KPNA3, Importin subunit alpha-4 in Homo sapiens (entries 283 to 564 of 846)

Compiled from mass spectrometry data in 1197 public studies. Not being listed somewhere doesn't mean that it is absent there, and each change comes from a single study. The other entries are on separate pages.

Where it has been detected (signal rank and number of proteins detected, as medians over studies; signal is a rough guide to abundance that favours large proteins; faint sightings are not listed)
A549-ACE2 cells (Homo sapiens with Severe acute respiratory syndrome coronavirus 2) | no. 1600 of 5700 (3 studies, 780 to 3800)
DKFZ-BT40 cells | no. 1600 of 5600 (1 study)
LPS141 cells | no. 1700 of 6600 (1 study)
SGBS preadipocytes | no. 1100 of 2600 (1 study)
HFF-1 cells | no. 1500 of 4700 (4 studies, 1300 to 1500)
leukemic stem/progenitor cells | no. 1900 of 7800 (1 study)
H460 cells | no. 1500 of 4800 (2 studies)
ventricular zone | no. 1100 of 2600 (1 study)
A549-ACE2 cells | no. 1600 of 5700 (3 studies, 810 to 4100)
NCI-H1975 cells | no. 1600 of 5500 (2 studies, 1300 to 1900)
brain organoids (Homo sapiens with Oropouche virus) | no. 1600 of 5200 (1 study)
PC-3 cells | no. 1600 of 5800 (10 studies, middle half 1100 to 2200)
MV4-11 cells | no. 1700 of 6300 (6 studies, 1200 to 1900)
MDA-MB-415 cells | no. 1400 of 4000 (1 study)
alveolar type 2 epithelial cells | no. 1100 of 2600 (1 study)
HFFF2 cells | no. 1800 of 6700 (1 study)
LS174T cells | no. 1500 of 4700 (2 studies)
reticulocytes | no. 740 of 1200 (1 study)
HUVEC-CS cells | no. 1700 of 5900 (1 study)
NBL-S cells | no. 1400 of 3900 (1 study)
U1 cells (Homo sapiens with Human immunodeficiency virus 1) | no. 1800 of 6400 (1 study)
NB1 cells | no. 2000 of 8300 (2 studies, 1400 to 2600)
MCF10A cells | no. 1600 of 5600 (9 studies, middle half 1400 to 1700)
NCI-H292 cells | no. 1700 of 6000 (1 study)
pancreatic cancer cell lines | no. 1300 of 3500 (1 study)
BT12 cells | no. 1100 of 2400 (1 study)
SU.86.86 cells | no. 2000 of 7900 (1 study)
NCI-H838 cells | no. 1200 of 3100 (1 study)
ChiPS4 cells | no. 1400 of 3900 (1 study)
tumor pericytes | no. 1700 of 5600 (1 study)
embryonic stem cells | no. 1900 of 7200 (5 studies, 700 to 5600)
293T cells (Homo sapiens with Severe acute respiratory syndrome coronavirus 2) | no. 1900 of 7600 (1 study)
CD34+ hematopoietic stem/progenitor cells | no. 1900 of 7000 (1 study)
CCRF-CEM cells | no. 1300 of 3600 (1 study)
glioblastoma cells | no. 1800 of 6400 (5 studies, 1200 to 2900)
cultured cancer cells | no. 2000 of 8300 (1 study)
colorectal cancer organoids | no. 1800 of 6200 (3 studies, 1500 to 1800)
HFF-1 cells (Homo sapiens with Monkeypox virus) | no. 1200 of 3000 (1 study)
temporal cortex | no. 1500 of 4800 (2 studies, 1300 to 1800)
HPNE cells | no. 1600 of 4900 (1 study)
GAMG cells | no. 1900 of 7000 (2 studies, 1800 to 2000)
HFE145 cells | no. 1100 of 2400 (1 study)
heart left ventricle | no. 1800 of 6800 (2 studies, 1100 to 2600)
Ishikawa cells | no. 1600 of 5400 (2 studies, 1300 to 2000)
muscle-tendon tissue | no. 1200 of 3000 (1 study)
aortic smooth muscle cells | no. 1600 of 5300 (1 study)
bronchial epithelial cells (Homo sapiens with Severe acute respiratory syndrome-related coronavirus) | no. 1700 of 5400 (1 study)
MIA PaCa-2 cells | no. 1600 of 5200 (10 studies, middle half 1200 to 2000)
myoblasts | no. 1200 of 2700 (2 studies, 880 to 1400)
SK-OV-3 cells | no. 1600 of 4800 (3 studies, 780 to 2000)
premotor cortex | no. 1400 of 3700 (1 study)
JeKo-1 cells | no. 1700 of 5500 (1 study)
foreskin fibroblasts | no. 1600 of 5100 (2 studies, 1300 to 2000)
SCC13 cells | no. 1500 of 4400 (1 study)
MCF-7 cells | no. 1600 of 4800 (28 studies, middle half 1200 to 2200)
MDA-MB-231 cells | no. 1600 of 4700 (34 studies, middle half 1300 to 2000)
thymus | no. 1300 of 3100 (1 study)
BPH1 cells | no. 910 of 1600 (1 study)
HCC1937 cells | no. 1500 of 4100 (1 study)
iPSC-derived midbrain dopaminergic neurons | no. 1900 of 6800 (2 studies, 1600 to 2200)
iPSC-derived podocytes | no. 1300 of 3400 (1 study)
type 2 skeletal muscle fibers | no. 1000 of 1900 (1 study)
CuFi-5 cells | no. 1400 of 3700 (1 study)
bronchial epithelial cells (Homo sapiens with Severe acute respiratory syndrome coronavirus 2) | no. 1700 of 5400 (1 study)
pluripotent stem cell-derived neurons | no. 1500 of 4100 (1 study)
T47D cells | no. 1700 of 5600 (5 studies, 1300 to 2900)
jejunal enterocytes | no. 1800 of 6200 (1 study)
LN-229 cells | no. 1200 of 2900 (1 study)
cerebral organoids | no. 1700 of 5400 (9 studies, middle half 1100 to 1900)
gingival fibroblasts (Homo sapiens with Human alphaherpesvirus 1) | no. 1700 of 5200 (1 study)
skeletal muscle myotubes | no. 1400 of 3600 (1 study)
right ventricle myocardium | no. 1200 of 2600 (1 study)
activated CD4+ T cells | no. 1400 of 3400 (1 study)
monocyte-derived mature dendritic cells | no. 1400 of 3900 (1 study)
SK-N-SH cells (Homo sapiens with West Nile virus) | no. 1300 of 3200 (1 study)
epidermis of skin equivalent | no. 1400 of 3700 (1 study)
U251 cells | no. 1700 of 5400 (3 studies, 1500 to 2300)
NCI-H1650 cells | no. 1400 of 3300 (1 study)
teratoma | no. 1400 of 3400 (1 study)
AML cells | no. 1800 of 5800 (4 studies, 1400 to 2100)
medulloblastoma | no. 2000 of 7700 (2 studies, 2000 to 2100)
BT40 cells | no. 1600 of 4600 (1 study)
skin fibroblasts | no. 1500 of 4100 (9 studies, middle half 1200 to 1700)
mesangial cells | no. 1900 of 6800 (1 study)
SK-HEP-1 cells | no. 1400 of 3600 (1 study)
medulloblastoma tumor | no. 2200 of 8300 (1 study)
JHOC-5 cells | no. 2000 of 6900 (2 studies, 1500 to 2500)
placenta barrier model | no. 2000 of 7000 (1 study)
H441 cells | no. 2100 of 7700 (2 studies, 2000 to 2200)
left ventricle myocardium | no. 1200 of 2700 (1 study)
iPSC-derived myoblasts | no. 1800 of 5700 (1 study)
granulosa cells | no. 1600 of 4600 (3 studies, 1500 to 3400)
cancer-associated fibroblasts | no. 2000 of 6700 (2 studies, 1700 to 2300)
P12-ICHIKAWA cells | no. 1400 of 3300 (1 study)
esophagus | no. 1600 of 4600 (4 studies, 1200 to 2200)
blood platelets | no. 1400 of 3200 (3 studies, 1100 to 1600)
CD34+ bone marrow cells | no. 1500 of 4100 (1 study)
iPSC-derived macrophages | no. 1600 of 4500 (4 studies, 1200 to 2200)
HFFF2 cells (Homo sapiens with Human betaherpesvirus 5) | no. 2000 of 6800 (1 study)
A549 cells (Homo sapiens with Influenza A virus) | no. 2000 of 7100 (4 studies, 1100 to 3000)
RD cells | no. 2100 of 7700 (2 studies, 1300 to 2900)
PEER cells | no. 1400 of 3400 (1 study)
iPSC-derived neuronal cells | no. 2100 of 7600 (1 study)
N/TERT-1 keratinocytes | no. 2000 of 6900 (1 study)
mobilized peripheral blood CD34+ cells | no. 2200 of 8300 (1 study)
SeAx cells | no. 1400 of 3500 (1 study)
Caco-2 cells (Homo sapiens with Severe acute respiratory syndrome coronavirus 2) | no. 1700 of 4900 (3 studies, 1000 to 3100)
pancreatic cancer cells | no. 1900 of 6300 (3 studies, 1800 to 2500)
PNT1A cells | no. 1800 of 5300 (1 study)
stratum corneum | no. 1500 of 3500 (1 study)
prostate cancer cells | no. 2200 of 8400 (2 studies, 850 to 3600)
jejunal enteroids | no. 2000 of 6700 (1 study)
embryoid bodies | no. 2100 of 7200 (1 study)
colorectal adenoma | no. 1800 of 5200 (2 studies, 1500 to 2100)
myotubes | no. 1500 of 3500 (2 studies, 1000 to 1900)
dorsolateral prefrontal cortex | no. 1300 of 2800 (1 study)
SaOS-2 cells | no. 1800 of 5400 (2 studies, 1200 to 2500)
bronchial epithelial cells | no. 1500 of 3700 (3 studies, 640 to 1900)
LOUCY cells | no. 1500 of 3600 (1 study)
JSQ-3 cells | no. 1400 of 3300 (1 study)
H1975 cells | no. 1400 of 3000 (1 study)
C-28/I2 cells | no. 1500 of 3800 (1 study)
Huh1 cells | no. 1900 of 5900 (2 studies, 1400 to 2400)
H9 embryonic stem cells | no. 1700 of 4600 (1 study)
menstrual blood-derived mesenchymal stem cells | no. 890 of 1300 (1 study)
skeletal muscle fibers | no. 1200 of 2300 (6 studies, 520 to 1600)
HD-MB03 cells | no. 1700 of 4300 (2 studies, 930 to 2400)
oral squamous cell carcinoma tissue | no. 1000 of 1700 (1 study)
cortical organoids | no. 1800 of 4900 (4 studies, 1000 to 2800)
neural stem cell spheroids | no. 1300 of 2600 (1 study)
H4 neuroglioma cells | no. 1500 of 3500 (1 study)
COR-L24 cells | no. 2300 of 8500 (1 study)
Expi293F cells | no. 1500 of 3400 (1 study)
MRC-5 cells | no. 1700 of 4700 (2 studies, 870 to 2600)
jejunal mucosa | no. 2000 of 6400 (1 study)
Merkel cell carcinoma xenograft tumor (Homo sapiens with Mus musculus) | no. 2600 of 11000 (1 study)
skin | no. 1500 of 3600 (8 studies, middle half 1300 to 1800)
HCA2 fibroblasts | no. 1100 of 2000 (1 study)
K562 cells | no. 2000 of 6100 (21 studies, middle half 1800 to 2500)
293T cells | no. 1900 of 5400 (2 studies, 1800 to 2000)
naive pluripotent stem cells | no. 1700 of 4300 (1 study)
epidermal keratinocytes | no. 1500 of 3400 (2 studies, 1300 to 1700)
HaCaT cells (Homo sapiens with Human alphaherpesvirus 1) | no. 1900 of 5800 (1 study)
SK-N-SH cells (Homo sapiens with Japanese encephalitis virus) | no. 1400 of 3200 (1 study)
bronchoalveolar lavage fluid | no. 1700 of 4600 (1 study)
Huh7 cells (Homo sapiens with Poliovirus) | no. 1100 of 1800 (1 study)
enteroids | no. 2000 of 6300 (1 study)
CA1 region of hippocampus | no. 1900 of 5300 (1 study)
RPTEC/TERT1 cells | no. 1500 of 3300 (2 studies, 1300 to 1700)
myoblasts (Homo sapiens with Zika virus) | no. 1500 of 3300 (1 study)
meibomian gland carcinoma cells | no. 1600 of 3800 (1 study)
MOLT-16 cells | no. 1500 of 3400 (1 study)
A549 cells | no. 2100 of 6500 (24 studies, middle half 1800 to 2700)
myocardium | no. 1400 of 2800 (1 study)
SCC61 cells | no. 1500 of 3300 (1 study)
epithelial cells | no. 1400 of 2900 (1 study)
type 1 skeletal muscle fibers | no. 1100 of 1900 (1 study)
PANC-1 and stellate cell co-culture | no. 1200 of 2000 (1 study)
NLF cells | no. 1600 of 3600 (1 study)
SK-MEL-28 cells | no. 2700 of 11000 (1 study)
anterior lens capsule | no. 1900 of 5500 (1 study)
WaGa cells (Homo sapiens with Merkel cell polyomavirus) | no. 1700 of 4200 (1 study)
LM2 cells | no. 2300 of 7400 (1 study)
U-87 MG cells | no. 2300 of 7400 (3 studies, 1900 to 2500)
H1944 cells | no. 1400 of 2700 (1 study)
QBI-293 cells | no. 2200 of 7000 (1 study)
MNT-1 cells | no. 2000 of 5800 (2 studies, 1500 to 2500)
SK-N-SH cells | no. 1500 of 3300 (1 study)
nasal epithelium ALI culture | no. 1700 of 4300 (1 study)
LGG275 astrocytoma cells | no. 1900 of 5300 (1 study)
intracellular in epithelial cells (Pseudomonas aeruginosa with Homo sapiens) | no. 1700 of 4200 (1 study)
MDA-MB-231-LM2 cells | no. 2000 of 5600 (1 study)
OV81.2 cells | no. 2300 of 7200 (1 study)
metastatic tumor | no. 1200 of 2100 (1 study)
pancreatic β-like cell spheroids | no. 1300 of 2400 (1 study)
epidermis | no. 1300 of 2200 (2 studies, 1000 to 1500)
MD55A3 cells | no. 2400 of 7700 (1 study)
SK-N-BE(2) cells | no. 2200 of 6600 (2 studies, 1200 to 3200)
breast | no. 2200 of 6600 (2 studies, 1600 to 2800)
podocytes | no. 1400 of 2900 (1 study)
92-1 cells | no. 1500 of 2900 (1 study)
Ewing sarcoma xenograft tumors (Homo sapiens with Mus musculus) | no. 2000 of 5600 (1 study)
HaCaT cells | no. 1700 of 3900 (7 studies, 570 to 2000)
urinary bladder | no. 1800 of 4600 (1 study)
ALL-SIL cells | no. 1600 of 3300 (1 study)
C3A cells | no. 1600 of 3400 (1 study)
H292 cells | no. 1100 of 1700 (1 study)
SUIT-2 cells | no. 1300 of 2300 (2 studies, 1200 to 1400)
RCC4 cells | no. 2200 of 6300 (1 study)
CD4+CCR6+ T cells | no. 1900 of 5000 (1 study)
cancer cell lines | no. 2300 of 6900 (2 studies, 1900 to 2700)
choroid plexus organoids | no. 2200 of 6300 (1 study)
tear fluid | no. 1500 of 3200 (2 studies, 1500 to 1600)
HFFF-TERT fibroblasts (Homo sapiens with Human betaherpesvirus 5) | no. 2300 of 7000 (2 studies, 2100 to 2500)
nasal epithelium ALI culture (Homo sapiens with Severe acute respiratory syndrome coronavirus 2) | no. 1800 of 4300 (1 study)
ARPE-19 cells | no. 2200 of 6600 (2 studies, 1300 to 3200)
A-498 cells | no. 2000 of 5300 (2 studies)
CaOV3 cells | no. 2000 of 5000 (1 study)
PC-3 and PC-3M cells | no. 1400 of 2600 (1 study)
mammary xenograft tumor (Homo sapiens with Mus musculus) | no. 2500 of 8100 (1 study)
mature monocyte-derived dendritic cells (Homo sapiens with human herpesvirus 2) | no. 1700 of 3800 (1 study)
TT cells | no. 2500 of 8100 (1 study)
HPB-ALL cells | no. 1600 of 3200 (1 study)
MKN45 cells | no. 1400 of 2400 (1 study)
EA.hy926 cells | no. 2500 of 7900 (2 studies)
Patu-T cells | no. 1500 of 2800 (1 study)
SNU-C5 cells (Homo sapiens with Escherichia coli) | no. 2700 of 9100 (1 study)
trophectoderm stem cells | no. 1500 of 3000 (1 study)
OE33 cells | no. 1900 of 4600 (2 studies, 1800 to 2000)
HEK293A cells | no. 1900 of 4400 (1 study)
glioblastoma tumor | no. 1600 of 3100 (1 study)
liver metastasis | no. 2400 of 7000 (1 study)
limbal epithelial stem cells | no. 1800 of 4100 (1 study)
SNU-C5 cells | no. 2500 of 8000 (1 study)
KARPAS-45 cells | no. 1600 of 3400 (1 study)
induced regulatory T cells | no. 1700 of 3500 (1 study)
stem cell-derived cerebral organoids | no. 2100 of 5600 (1 study)
HSB-2 cells | no. 1600 of 3300 (1 study)
LS180 cells | no. 3000 of 11000 (1 study)
JJN-3 cells | no. 2600 of 8400 (1 study)
EBC-1 cells | no. 2000 of 5000 (2 studies, 1600 to 2400)
SNU-423 cells | no. 2300 of 6600 (1 study)
HFF-1 cells (Homo sapiens with Human betaherpesvirus 5) | no. 2000 of 5100 (1 study)
Caki-1 cells | no. 1700 of 3400 (1 study)
SK-N-SH cells (Homo sapiens with Severe acute respiratory syndrome coronavirus 2) | no. 1900 of 4600 (1 study)
Huh7 cells (Homo sapiens with Zika virus) | no. 1200 of 1800 (1 study)
THP-1 macrophages | no. 2000 of 4900 (7 studies, 1200 to 3400)
iPSC-derived neural cells | no. 2600 of 8300 (1 study)
cortical plate | no. 1500 of 2600 (1 study)
HSMM-C3 cells | no. 1800 of 4100 (1 study)
skin-derived mast cells | no. 1800 of 4100 (1 study)
high-grade glioma | no. 2000 of 4600 (1 study)
KM12L4a cells | no. 2200 of 5600 (1 study)
articular chondrocytes | no. 2500 of 7200 (1 study)
kidney organoids | no. 1800 of 3800 (2 studies, 1500 to 2100)
right atrial appendage | no. 1800 of 3900 (1 study)
interventricular septum | no. 2100 of 5400 (1 study)
Ewing sarcoma cells | no. 2500 of 7300 (1 study)
SW48 cells | no. 1700 of 3400 (1 study)
astrocytes | no. 2000 of 4800 (2 studies, 1400 to 2600)
prefrontal cortex | no. 2700 of 8500 (1 study)
HPAF-II cells | no. 1500 of 2700 (3 studies, 1200 to 2300)
cytotrophoblast progenitor cells | no. 1600 of 2900 (1 study)
glioblastoma stem cells | no. 1700 of 3400 (1 study)
perirhinal cortex | no. 2100 of 4900 (1 study)
ovarian tumor | no. 2500 of 7300 (3 studies, 2500 to 3300)
tonsil | no. 1800 of 3600 (2 studies, 1400 to 2100)
WM239A cells | no. 2500 of 7200 (1 study)
BEAS-2B cells | no. 2100 of 5100 (2 studies, 1000 to 3200)
LNCaP-abl cells | no. 1300 of 1900 (1 study)
endometrium | no. 1900 of 4000 (1 study)
NCI-H23 cells | no. 2200 of 5400 (2 studies, 1600 to 2800)
ovarian carcinoma | no. 2000 of 4400 (1 study)
cardiac organoids | no. 2100 of 5200 (2 studies, 1000 to 3200)
HBLAK cells | no. 1500 of 2400 (1 study)
ABC-1 cells | no. 1700 of 3300 (1 study)
nasal mucosa | no. 1900 of 4000 (1 study)
786-O cells | no. 1400 of 2200 (1 study)
Huh-7 Lunet cells | no. 1500 of 2700 (1 study)
MDA-MB-468 cells | no. 2200 of 5600 (5 studies, 1200 to 3100)
THP-1 cells (Homo sapiens with Semliki Forest virus) | no. 2100 of 4900 (1 study)
colon organoids | no. 1700 of 3300 (3 studies, 1500 to 3100)
primary hepatocytes | no. 2200 of 5400 (2 studies, 2100 to 2300)
SK-MEL-2 cells | no. 2400 of 6600 (1 study)
iPSC-derived cardioids | no. 2000 of 4600 (1 study)
patient-derived tumoroids | no. 2400 of 6600 (1 study)
AMO-1 cells | no. 1900 of 3900 (2 studies, 1800 to 2000)
BT-549 cells | no. 2300 of 5900 (4 studies, 1400 to 3700)
Hs 766T cells | no. 1500 of 2400 (2 studies, 1200 to 1700)
bone marrow plasma cells | no. 1600 of 2800 (1 study)
left ventricle | no. 2100 of 5000 (3 studies, 1200 to 2400)
white matter | no. 2500 of 6900 (1 study)
Huh7 cells (Homo sapiens with SARS coronavirus) | no. 2400 of 6500 (1 study)
entorhinal cortex | no. 2100 of 4800 (1 study)
monocyte-derived mature dendritic cells (Homo sapiens with Human alphaherpesvirus 2) | no. 1900 of 3900 (1 study)
cerebral cortex | no. 2300 of 5500 (4 studies, 1600 to 3100)
HPDE cells | no. 1500 of 2500 (1 study)
intestinal organoid monolayers (Homo sapiens with microbial community) | no. 2400 of 6300 (1 study)
monocyte-derived macrophages | no. 2300 of 5700 (7 studies, 620 to 3100)
WPMY-1 cells | no. 1700 of 3100 (1 study)
MM.1S cells | no. 2400 of 5900 (7 studies, 950 to 3600)
hepatocytes | no. 2000 of 4300 (6 studies, 1400 to 2600)